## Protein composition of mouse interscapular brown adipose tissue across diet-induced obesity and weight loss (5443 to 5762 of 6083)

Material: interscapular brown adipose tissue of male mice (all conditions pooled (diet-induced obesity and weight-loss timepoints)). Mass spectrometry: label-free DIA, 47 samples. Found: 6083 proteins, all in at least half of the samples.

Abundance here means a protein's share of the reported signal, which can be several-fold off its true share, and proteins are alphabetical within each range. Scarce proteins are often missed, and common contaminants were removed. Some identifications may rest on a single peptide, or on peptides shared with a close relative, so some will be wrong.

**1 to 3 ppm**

| Gene | Name |
| --- | --- |
| Abca7 | ATP-binding cassette sub-family A member 7 |
| Abhd17b | Alpha/beta hydrolase domain-containing protein 17B |
| Abitram | Protein Abitram |
| Abr | Active breakpoint cluster region-related protein |
| Acot4 | Peroxisomal succinyl-coenzyme A thioesterase |
| Adck2 | Uncharacterized aarF domain-containing protein kinase 2 |
| Adgrl4 | Adhesion G protein-coupled receptor L4 |
| Adtrp | Androgen-dependent TFPI-regulating protein |
| Agtpbp1 | Cytosolic carboxypeptidase 1 |
| Akt3 | RAC-gamma serine/threonine-protein kinase |
| Aldh18a1 | Delta-1-pyrroline-5-carboxylate synthase |
| Aldob | Fructose-bisphosphate aldolase B |
| Alg12 | Dol-P-Man:Man(7)GlcNAc(2)-PP-Dol alpha-1,6-mannosyltransferase |
| Alox5ap | Arachidonate 5-lipoxygenase-activating protein |
| Als2 | Alsin |
| Als2cl | ALS2 C-terminal-like protein |
| Anapc2 | Anaphase-promoting complex subunit 2 |
| Ankrd27 | Ankyrin repeat domain-containing protein 27 |
| Ap4b1 | AP-4 complex subunit beta-1 |
| Ap4m1 | AP-4 complex subunit mu-1 |
| Ap5m1 | AP-5 complex subunit mu-1 |
| Apba3 | Amyloid-beta A4 precursor protein-binding family A member 3 |
| Arfgap3 | ADP-ribosylation factor GTPase-activating protein 3 |
| Arhgap21 | Rho GTPase-activating protein 21 |
| Arhgap35 | Rho GTPase-activating protein 35 |
| Arhgap6 | Rho GTPase-activating protein 6 |
| Arhgef10 | Rho guanine nucleotide exchange factor 10 |
| Arhgef17 | Rho guanine nucleotide exchange factor 17 |
| Arhgef40 | Rho guanine nucleotide exchange factor 40 |
| Atf2 | Cyclic AMP-dependent transcription factor ATF-2 |
| Atg101 | Autophagy-related protein 101 |
| Atg4c | Cysteine protease ATG4C |
| Atm | Serine-protein kinase ATM |
| Atrx | Transcriptional regulator ATRX |
| Avl9 | Late secretory pathway protein AVL9 homolog |
| B4gat1 | Beta-1,4-glucuronyltransferase 1 |
| Baiap2 | BAR/IMD domain-containing adapter protein 2 |
| Bcas1 | Breast carcinoma-amplified sequence 1 homolog |
| Bid | BH3-interacting domain death agonist |
| Brat1 | Integrator complex assembly factor BRAT1 |
| C1rb/C1ra | Complement C1r-B subcomponent |
| Cactin | Splicing factor Cactin |
| Calb2 | Calretinin |
| Camlg | Guided entry of tail-anchored proteins factor CAMLG |
| Camp | Cathelicidin antimicrobial peptide |
| Casp9 | Caspase-9 |
| Ccdc50 | Coiled-coil domain-containing protein 50 |
| Cdk2ap1 | Cyclin-dependent kinase 2-associated protein 1 |
| Cdk9 | Cyclin-dependent kinase 9 |
| Celsr2 | Cadherin EGF LAG seven-pass G-type receptor 2 |
| Ces1e | Carboxylesterase 1E |
| Chl1 | Neural cell adhesion molecule L1-like protein |
| Chrnb1 | Acetylcholine receptor subunit beta |
| Chst5 | Carbohydrate sulfotransferase 5 |
| Chuk | Inhibitor of nuclear factor kappa-B kinase subunit alpha |
| Cib1 | Calcium and integrin-binding protein 1 |
| Cinp | Cyclin-dependent kinase 2-interacting protein |
| Clec16a | Protein CLEC16A |
| Clock | Circadian locomoter output cycles protein kaput |
| Col6a5 | Collagen alpha-5(VI) chain |
| Cpd | Carboxypeptidase D |
| Crebbp | Histone lysine acetyltransferase CREBBP |
| Ctcf | Transcriptional repressor CTCF |
| Ctnna2 | Catenin alpha-2 |
| Ctu1 | Cytoplasmic tRNA 2-thiolation protein 1 |
| Cul7 | Cullin-7 |
| Cwc15 | Spliceosome-associated protein CWC15 homolog |
| Dagla | Diacylglycerol lipase-alpha |
| Dda1 | DET1- and DDB1-associated protein 1 |
| Dffa | DNA fragmentation factor subunit alpha |
| Dhx40 | Probable ATP-dependent RNA helicase DHX40 |
| Dicer1 | Endoribonuclease Dicer |
| Dipk2a | Divergent protein kinase domain 2A |
| Dlc1 | Rho GTPase-activating protein 7 |
| Dnajc21 | DnaJ homolog subfamily C member 21 |
| Dnase2 | Deoxyribonuclease-2-alpha |
| Dnmt1 | DNA (cytosine-5)-methyltransferase 1 |
| Dock11 | Dedicator of cytokinesis protein 11 |
| Dph7 | Diphthine methyltransferase |
| Dtna | Dystrobrevin alpha |
| Dusp22 | Dual specificity protein phosphatase 22 |
| Dusp29 | Dual specificity phosphatase 29 |
| Eif2ak4 | eIF-2-alpha kinase GCN2 |
| Eif4ebp2 | Eukaryotic translation initiation factor 4E-binding protein 2 |
| Emcn | Endomucin |
| Enah | Protein enabled homolog |
| Epg5 | Ectopic P granules protein 5 homolog |
| Esrp2 | Epithelial splicing regulatory protein 2 |
| Esrrg | Estrogen-related receptor gamma |
| Extl3 | Exostosin-like 3 |
| Fam107b | Protein FAM107B |
| Fam174a | Membrane protein FAM174A |
| Fbxo38 | F-box only protein 38 |
| Fbxw5 | F-box/WD repeat-containing protein 5 |
| Fer | Tyrosine-protein kinase Fer |
| Fez2 | Fasciculation and elongation protein zeta-2 |
| Filip1l | Filamin A-interacting protein 1-like |
| Flt1 | Vascular endothelial growth factor receptor 1 |
| Foxk1 | Forkhead box protein K1 |
| Foxo1 | Forkhead box protein O1 |
| Fv1 | Friend virus susceptibility protein 1 |
| Gemin5 | Gem-associated protein 5 |
| Gimap8 | GTPase IMAP family member 8 |
| Ginm1 | Glycoprotein integral membrane protein 1 |
| Gipc3 | PDZ domain-containing protein GIPC3 |
| Gle1 | mRNA export factor GLE1 |
| Glmn | Glomulin |
| Golga4 | Golgin subfamily A member 4 |
| Golph3l | Golgi phosphoprotein 3-like |
| Gorasp1 | Golgi reassembly-stacking protein 1 |
| Gpalpp1 | GPALPP motifs-containing protein 1 |
| Gpatch11 | G patch domain-containing protein 11 |
| Gpr89 | Golgi pH regulator |
| Gprin3 | G protein-regulated inducer of neurite outgrowth 3 |
| Gtf3c5 | General transcription factor 3C polypeptide 5 |
| Gzf1 | GDNF-inducible zinc finger protein 1 |
| Hacd1 | Very-long-chain (3R)-3-hydroxyacyl-CoA dehydratase 1 |
| Hcar1 | Hydroxycarboxylic acid receptor 1 |
| Helz2 | 3'-5' exoribonuclease HELZ2 |
| Herpud1 | Homocysteine-responsive endoplasmic reticulum-resident ubiquitin-like domain member 1 protein |
| Idua | Alpha-L-iduronidase |
| Ifi203 | Interferon-activable protein 203 |
| Ifih1 | Interferon-induced helicase C domain-containing protein 1 |
| Ifit2 | Interferon-induced protein with tetratricopeptide repeats 2 |
| Ifrd1 | Interferon-related developmental regulator 1 |
| Il16 | Pro-interleukin-16 |
| Impact | Protein IMPACT |
| Ints1 | Integrator complex subunit 1 |
| Ints10 | Integrator complex subunit 10 |
| Ints4 | Integrator complex subunit 4 |
| Ints6 | Integrator complex subunit 6 |
| Iqsec1 | IQ motif and SEC7 domain-containing protein 1 |
| Irak1 | Interleukin-1 receptor-associated kinase 1 |
| Irf2bp2 | Interferon regulatory factor 2-binding protein 2 |
| Itgb3 | Integrin beta-3 |
| Jmy | Junction-mediating and -regulatory protein |
| Kctd21 | BTB/POZ domain-containing protein KCTD21 |
| Kif3b | Kinesin-like protein KIF3B |
| Kifap3 | Kinesin-associated protein 3 |
| Kit | Mast/stem cell growth factor receptor Kit |
| Kpna7 | Importin subunit alpha-8 |
| Lamc3 | Laminin subunit gamma-3 |
| Lcat | Phosphatidylcholine-sterol acyltransferase |
| Lig3 | DNA ligase 3 |
| Lrch1 | Leucine-rich repeat and calponin homology domain-containing protein 1 |
| Lrch4 | Leucine-rich repeat and calponin homology domain-containing protein 4 |
| Lrrc14 | Leucine-rich repeat-containing protein 14 |
| Lrrc58 | Leucine-rich repeat-containing protein 58 |
| Lsm14b | Protein LSM14 homolog B |
| Lsm5 | U6 snRNA-associated Sm-like protein LSm5 |
| Ltf | Lactotransferrin |
| Maged1 | Melanoma-associated antigen D1 |
| Man2b2 | Epididymis-specific alpha-mannosidase |
| Map3k4 | Mitogen-activated protein kinase kinase kinase 4 |
| Marcksl1 | MARCKS-related protein |
| Matn2 | Matrilin-2 |
| Mcm6 | DNA replication licensing factor MCM6 |
| Med15 | Mediator of RNA polymerase II transcription subunit 15 |
| Med23 | Mediator of RNA polymerase II transcription subunit 23 |
| Med29 | Mediator of RNA polymerase II transcription subunit 29 |
| Mef2a/Mef2d/Mef2c | Myocyte-specific enhancer factor 2A |
| Megf8 | Multiple epidermal growth factor-like domains protein 8 |
| Met | Hepatocyte growth factor receptor |
| Mfsd9 | Major facilitator superfamily domain-containing protein 9 |
| Mgrn1 | E3 ubiquitin-protein ligase MGRN1 |
| Mlx | Max-like protein X |
| Mmachc | Cyanocobalamin reductase / alkylcobalamin dealkylase |
| Mre11 | Double-strand break repair protein MRE11 |
| Mta1 | Metastasis-associated protein MTA1 |
| Mtr | Methionine synthase |
| Mup2 | Major urinary protein 2 |
| Mxra7 | Matrix-remodeling-associated protein 7 |
| Myt1l | Myelin transcription factor 1-like protein |
| Myzap | Myocardial zonula adherens protein |
| Naa16 | N-alpha-acetyltransferase 16, NatA auxiliary subunit |
| Naa38 | N-alpha-acetyltransferase 38, NatC auxiliary subunit |
| Napb | Beta-soluble NSF attachment protein |
| Ncf1 | Neutrophil cytosol factor 1 |
| Nedd1 | Protein NEDD1 |
| Nfyc | Nuclear transcription factor Y subunit gamma |
| Nipbl | Nipped-B-like protein |
| Noc2l | Nucleolar complex protein 2 homolog |
| Nol6 | Nucleolar protein 6 |
| Nol9 | Polynucleotide 5'-hydroxyl-kinase NOL9 |
| Nt5c1a | Cytosolic 5'-nucleotidase 1A |
| Nudt15 | Nucleotide triphosphate diphosphatase NUDT15 |
| Nvl | Nuclear valosin-containing protein-like |
| Orm2 | Alpha-1-acid glycoprotein 2 |
| Os9 | Protein OS-9 |
| Osbpl5 | Oxysterol-binding protein-related protein 5 |
| Otulin | Ubiquitin thioesterase otulin |
| P01806 | Ig heavy chain V region 441 |
| P84750 | Ig kappa chain V region Mem5 |
| Paqr4 | Progestin and adipoQ receptor family member 4 |
| Pcnx3 | Pecanex-like protein 3 |
| Pcp4l1 | Purkinje cell protein 4-like protein 1 |
| Pdcd11 | Protein RRP5 homolog |
| Pdlim4 | PDZ and LIM domain protein 4 |
| Phf14 | PHD finger protein 14 |
| Phf24 | PHD finger protein 24 |
| Phip | PH-interacting protein |
| Pikfyve | 1-phosphatidylinositol 3-phosphate 5-kinase |
| Pip4k2a | Phosphatidylinositol 5-phosphate 4-kinase type-2 alpha |
| Pip5k1a | Phosphatidylinositol 4-phosphate 5-kinase type-1 alpha |
| Pip5k1c | Phosphatidylinositol 4-phosphate 5-kinase type-1 gamma |
| Plek | Pleckstrin |
| Pno1 | RNA-binding protein PNO1 |
| Poglut2 | Protein O-glucosyltransferase 2 |
| Pold1 | DNA polymerase delta catalytic subunit |
| Pold2 | DNA polymerase delta subunit 2 |
| Polr2m | DNA-directed RNA polymerase II subunit GRINL1A |
| Ppil3 | Peptidyl-prolyl cis-trans isomerase-like 3 |
| Ppm1l | Protein phosphatase 1L |
| Prpf18 | Pre-mRNA-splicing factor 18 |
| Psmg4 | Proteasome assembly chaperone 4 |
| Ptger3 | Prostaglandin E2 receptor EP3 subtype |
| Ptpn6 | Tyrosine-protein phosphatase non-receptor type 6 |
| Pum3 | Pumilio homolog 3 |
| Q5EBG8 | Uncharacterized protein C1orf50 homolog |
| Q80WR5 | UPF0688 protein C1orf174 homolog |
| Qtrt1 | Queuine tRNA-ribosyltransferase catalytic subunit 1 |
| Rad50 | DNA repair protein RAD50 |
| Rai14 | Ankycorbin |
| Ranbp10 | Ran-binding protein 10 |
| Rapgef3 | Rap guanine nucleotide exchange factor 3 |
| Rb1cc1 | RB1-inducible coiled-coil protein 1 |
| Rbm28 | RNA-binding protein 28 |
| Rcc1l | RCC1-like G exchanging factor-like protein |
| Rex1bd | Required for excision 1-B domain-containing protein |
| Rfc1 | Replication factor C subunit 1 |
| Rfc5 | Replication factor C subunit 5 |
| Ric1 | Guanine nucleotide exchange factor subunit RIC1 |
| Rin3 | Ras and Rab interactor 3 |
| Rnf14 | E3 ubiquitin-protein ligase RNF14 |
| Rnf214 | RING finger protein 214 |
| Rnf31 | E3 ubiquitin-protein ligase RNF31 |
| Rnf5 | E3 ubiquitin-protein ligase RNF5 |
| Rpp30 | Ribonuclease P protein subunit p30 |
| Rrp12 | RRP12-like protein |
| Rtn1 | Reticulon-1 |
| Safb2 | Scaffold attachment factor B2 |
| Sash1 | SAM and SH3 domain-containing protein 1 |
| Sbf2 | Myotubularin-related protein 13 |
| Sdf2l1 | Stromal cell-derived factor 2-like protein 1 |
| Sema7a | Semaphorin-7A |
| Serinc3 | Serine incorporator 3 |
| Sfr1 | Swi5-dependent recombination DNA repair protein 1 homolog |
| Sfxn4 | Sideroflexin-4 |
| Sh2d3c | SH2 domain-containing protein 3C |
| Shroom1 | Protein Shroom1 |
| Shroom4 | Protein Shroom4 |
| Siae | Sialate O-acetylesterase |
| Sin3a | Paired amphipathic helix protein Sin3a |
| Slc26a2 | Sulfate transporter |
| Slc35e3 | Solute carrier family 35 member E3 |
| Slc39a14 | Metal cation symporter ZIP14 |
| Slc4a7 | Sodium bicarbonate cotransporter 3 |
| Slc7a6os | Probable RNA polymerase II nuclear localization protein SLC7A6OS |
| Smad1 | Mothers against decapentaplegic homolog 1 |
| Smg1 | Serine/threonine-protein kinase SMG1 |
| Smg7 | Nonsense-mediated mRNA decay factor SMG7 |
| Smg8 | Nonsense-mediated mRNA decay factor SMG8 |
| Smim11 | Small integral membrane protein 11 |
| Smtnl1 | Smoothelin-like protein 1 |
| Snrk | SNF-related serine/threonine-protein kinase |
| Sos2 | Son of sevenless homolog 2 |
| Spats2 | Spermatogenesis-associated serine-rich protein 2 |
| Spns1 | Protein spinster homolog 1 |
| Sptlc2 | Serine palmitoyltransferase 2 |
| Srpx | Sushi-repeat-containing protein SRPX |
| Srr | Serine racemase |
| Stat2 | Signal transducer and activator of transcription 2 |
| Stau2 | Double-stranded RNA-binding protein Staufen homolog 2 |
| Stim2 | Stromal interaction molecule 2 |
| Tacc2 | Transforming acidic coiled-coil-containing protein 2 |
| Tanc1 | Protein TANC1 |
| Tdrd3 | Tudor domain-containing protein 3 |
| Tdrd7 | Tudor domain-containing protein 7 |
| Tdrp | Testis development-related protein |
| Thada | tRNA (32-2'-O)-methyltransferase regulator THADA |
| Ticrr | Treslin |
| Tlcd2 | TLC domain-containing protein 2 |
| Tmco4 | Transmembrane and coiled-coil domain-containing protein 4 |
| Tmem59 | Transmembrane protein 59 |
| Tox3/Tox4 | TOX high mobility group box family member 3 |
| Tp53inp2 | Tumor protein p53-inducible nuclear protein 2 |
| Trim65 | E3 ubiquitin-protein ligase TRIM65 |
| Trim67 | Tripartite motif-containing protein 67 |
| Trrap | Transformation/transcription domain-associated protein |
| Ttc33 | Tetratricopeptide repeat protein 33 |
| Ubap2 | Ubiquitin-associated protein 2 |
| Ube3b | Ubiquitin-protein ligase E3B |
| Ubr2 | E3 ubiquitin-protein ligase UBR2 |
| Ubxn7 | UBX domain-containing protein 7 |
| Ulk1 | Serine/threonine-protein kinase ULK1 |
| Unc119 | Protein unc-119 homolog A |
| Unc93b1 | Protein unc-93 homolog B1 |
| Urgcp | Up-regulator of cell proliferation |
| Utp18 | U3 small nucleolar RNA-associated protein 18 homolog |
| Vcan | Versican core protein |
| Vps13b | Intermembrane lipid transfer protein VPS13B |
| Wwc2 | Protein WWC2 |
| Xirp1 | Xin actin-binding repeat-containing protein 1 |
| Xrcc1 | DNA repair protein XRCC1 |
| Zbtb7a | Zinc finger and BTB domain-containing protein 7A |
| Zc2hc1a | Zinc finger C2HC domain-containing protein 1A |
| Zc3h4 | Zinc finger CCCH domain-containing protein 4 |
| Zcchc8 | Zinc finger CCHC domain-containing protein 8 |
| Zdhhc21 | Palmitoyltransferase ZDHHC21 |
| Zdhhc5 | Palmitoyltransferase ZDHHC5 |
| Zfand2b | AN1-type zinc finger protein 2B |
| Zhx2 | Zinc fingers and homeoboxes protein 2 |
| Zmat2 | Zinc finger matrin-type protein 2 |
| Znf354c | Zinc finger protein 354C |
| Znf512 | Zinc finger protein 512 |
| Znf592 | Zinc finger protein 592 |
| Znf787 | Zinc finger protein 787 |
| Znrf2 | E3 ubiquitin-protein ligase ZNRF2 |
| Zranb2 | Zinc finger Ran-binding domain-containing protein 2 |
| Zswim8 | Zinc finger SWIM domain-containing protein 8 |